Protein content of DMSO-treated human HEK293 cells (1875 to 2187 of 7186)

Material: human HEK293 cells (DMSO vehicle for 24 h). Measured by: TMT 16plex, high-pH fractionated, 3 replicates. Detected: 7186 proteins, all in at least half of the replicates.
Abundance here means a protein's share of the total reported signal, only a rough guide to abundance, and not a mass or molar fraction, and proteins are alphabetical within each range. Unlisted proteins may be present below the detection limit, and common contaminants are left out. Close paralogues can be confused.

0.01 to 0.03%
gene	accession
AAMP	Q13685
ABI1	Q8IZP0
ACAD9	Q9H845
AFG2B	Q9BVQ7
AGFG1	P52594
AK1	P00568
AKAP8L	Q9ULX6
AKT1	P31749
ALDH16A1	Q8IZ83
ALDH1A2	O94788
ALDH1B1	P30837
ANAPC7	Q9UJX3
AP2A2	O94973
AP3M1	Q9Y2T2
APRT	P07741
ARFGEF3	Q5TH69
ARHGAP1	Q07960
ARHGAP5	Q13017
ARID1B	Q8NFD5
ARIH1	Q9Y4X5
ARL8A	Q96BM9
ARPC4	P59998
ASPSCR1	Q9BZE9
ATAD2	Q6PL18
ATP5MG	O75964
BCCIP	Q9P287
BLVRA	P53004
BPNT1	O95861
BROX	Q5VW32
BYSL	Q13895
CA2	P00918
CACNA2D1	P54289
CALM3/CALM2/CALM1	P0DP25
CAPN7	Q9Y6W3
CARM1	Q86X55
CARMIL1	Q5VZK9
CAV1	Q03135
CAVIN1	Q6NZI2
CCDC6	Q16204
CCDC88A	Q3V6T2
CCDC93	Q567U6
CCN1	O00622
CCNT1	O60563
CD109	Q6YHK3
CDH2	P19022
CDK6	Q00534
CENPE	Q02224
CEP55	Q53EZ4
CHAF1B	Q13112
CHMP2B	Q9UQN3
CMAS	Q8NFW8
CMPK1	P30085
CNBP	P62633
CNOT10	Q9H9A5
CNOT3	O75175
COG4	Q9H9E3
COG5	Q9UP83
CORO1B	Q9BR76
CPOX	P36551
CPPED1	Q9BRF8
CPSF6	Q16630
CSRP2	Q16527
CTBP2	P56545
CTDP1	Q9Y5B0
CWC27	Q6UX04
CWF19L1	Q69YN2
CXADR	P78310
DCAF1	Q9Y4B6
DCTN4	Q9UJW0
DDT/DDTL	P30046
DENR	O43583
DHFR	P00374
DHX37	Q8IY37
DHX8	Q14562
DMAP1	Q9NPF5
DMXL1	Q9Y485
DNAJC11	Q9NVH1
DNAJC3	Q13217
DUT	P33316
ECI2	O75521
EDC3	Q96F86
EDRF1	Q3B7T1
EHD1	Q9H4M9
EHMT2	Q96KQ7
EIF2B1	Q14232
EIF3K	Q9UBQ5
EIF4ENIF1	Q9NRA8
ELMO2	Q96JJ3
ELOB	Q15370
ELOC	Q15369
EMD	P50402
EP300	Q09472
EPHX1	P07099
ERAP1	Q9NZ08
ERGIC3	Q9Y282
ESD	P10768
EXOSC8	Q96B26
FAF2	Q96CS3
FAM50A	Q14320
FHL2	Q14192
FLAD1	Q8NFF5
FTO	Q9C0B1
G3BP2	Q9UN86
GAK	O14976
GALNT7	Q86SF2
GBE1	Q04446
GK/GK3	P32189
GLA	P06280
GLDC	P23378
GNL3L	Q9NVN8
GNPAT	O15228
GOLM1	Q8NBJ4
GPC4	O75487
GPHN	Q9NQX3
GSK3A	P49840
GSTK1	Q9Y2Q3
GSTM3	P21266
H1-3	P16402
HACD3	Q9P035
HADH	Q16836
HAUS6	Q7Z4H7
HEATR3	Q7Z4Q2
HLTF	Q14527
IDH2	P48735
IKBIP	Q70UQ0
IMPA1	P29218
IMPDH1	P20839
INPP5F	Q9Y2H2
IRF2BP1	Q8IU81
IRF2BP2	Q7Z5L9
IST1	P53990
ITGA1	P56199
ITPA	Q9BY32
ITSN2	Q9NZM3
IWS1	Q96ST2
KIF13B	Q9NQT8
KPNA3	O00505
LANCL1	O43813
LARP7	Q4G0J3
LEMD3	Q9Y2U8
LEO1	Q8WVC0
LRCH2	Q5VUJ6
MAN2B1	O00754
MAVS	Q7Z434
MED14	O60244
MESD	Q14696
METTL3	Q86U44
MICAL3	Q7RTP6
MICALL1	Q8N3F8
MLH1	P40692
MPST	P25325
MRPL1	Q9BYD6
MRPL15	Q9P015
MRPS9	P82933
MTAP	Q13126
MYG1	Q9HB07
NACC1	Q96RE7
NCAPG2	Q86XI2
NCLN	Q969V3
NDRG3	Q9UGV2
NDUFA4	O00483
NEFL	P07196
NEK9	Q8TD19
NES	P48681
NIP7	Q9Y221
NR3C1	P04150
NUCB2	P80303
NUP62	P37198
NUP85	Q9BW27
NXN	Q6DKJ4
ORC3	Q9UBD5
ORC5	O43913
OSBPL9	Q96SU4
OTULIN	Q96BN8
PABPN1	Q86U42
PAFAH1B2	P68402
PAIP1	Q9H074
PARD3	Q8TEW0
PARG	Q86W56
PCNP	Q8WW12
PDCL3	Q9H2J4
PDE5A	O76074
PDHX	O00330
PEG10	Q86TG7
PELO	Q9BRX2
PFDN6	O15212
PGLS	O95336
PGP	A6NDG6
PHKA1	P46020
PHKB	Q93100
PHPT1	Q9NRX4
PM20D2	Q8IYS1
POGLUT3	Q7Z4H8
POLDIP2	Q9Y2S7
POLE	Q07864
POLRMT	O00411
POP1	Q99575
PPA2	Q9H2U2
PPIE	Q9UNP9
PPP2R1B	P30154
PPP4R2	Q9NY27
PPP6C	O00743
PRDX5	P30044
PREPL	Q4J6C6
PRPF4	O43172
PSMB1	P20618
PSMB3	P49720
PSMB4	P28070
PSMD5	Q16401
PURB	Q96QR8
QRSL1	Q9H0R6
QSOX2	Q6ZRP7
RAB1A	P62820
RAB2A	P61019
RABGGTA	Q92696
RBBP5	Q15291
RBM12B	Q8IXT5
RBM15	Q96T37
RBM17	Q96I25
REEP5	Q00765
RELA	Q2TAM5
REPS1	Q96D71
REXO2	Q9Y3B8
REXO4	Q9GZR2
RFC4	P35249
RICTOR	Q6R327
RPL37	P61927
RPRD1B	Q9NQG5
RPS20	P60866
RRP1	P56182
RRP15	Q9Y3B9
RRS1	Q15050
RTCA	O00442
RTKN	Q9BST9
RTN4	Q9NQC3
S100A10	P60903
SAP18	O00422
SCAF1	Q9H7N4
SCAMP3	O14828
SCARB2	Q14108
SCML2	Q9UQR0
SEC24D	O94855
SEH1L	Q96EE3
SETD3	Q86TU7
SFSWAP	Q12872
SHCBP1	Q8NEM2
SKP1	P63208
SLC27A4	Q6P1M0
SMARCA2	P51531
SNRPB2	P08579
SNX4	O95219
SNX9	Q9Y5X1
SPAST	Q9UBP0
SPCS2	Q15005
SRCAP	Q6ZRS2
SRI	P30626
SRP9	P49458
SRSF5	Q13243
STK39	Q9UEW8
STRN	O43815
STX5	Q13190
STXBP1	P61764
STXBP3	O00186
SUGP1	Q8IWZ8
SULT1A1/SULT1A2	P50225
TARS2	Q9BW92
TBL1XR1	Q9BZK7
TBL2	Q9Y4P3
TECR	Q9NZ01
THOC3	Q96J01
TIMELESS	Q9UNS1
TKFC	Q3LXA3
TM9SF2	Q99805
TMED2	Q15363
TMED9	Q9BVK6
TOE1	Q96GM8
TOMM34	Q15785
TP53BP2	Q13625
TPD52L2	O43399
TRAF2	Q12933
TRIO	O75962
TRIP4	Q15650
TRIR	Q9BQ61
TRMT1	Q9NXH9
TRMT6	Q9UJA5
TSC2	P49815
TSFM	P43897
TTC4	O95801
TUBB8/TUBB8B	Q3ZCM7
TUT4	Q5TAX3
TXNRD2	Q9NNW7
UBE2M	P61081
UBE2S	Q16763
UBE4B	O95155
UBXN1	Q04323
UPF2	Q9HAU5
UPP1	Q16831
USP16	Q9Y5T5
USP48	Q86UV5
UTP18	Q9Y5J1
UTP6	Q9NYH9
VARS2	B7ZL25
VASP	P50552
VPS53	Q5VIR6
WDR33	Q9C0J8
WDR70	Q9NW82
WRNIP1	Q96S55
YARS2	Q9Y2Z4
ZC3H11A	O75152
ZC3H13	Q5T200
ZC3H4	Q9UPT8
ZC3H7B	Q9UGR2
ZCCHC8	Q6NZY4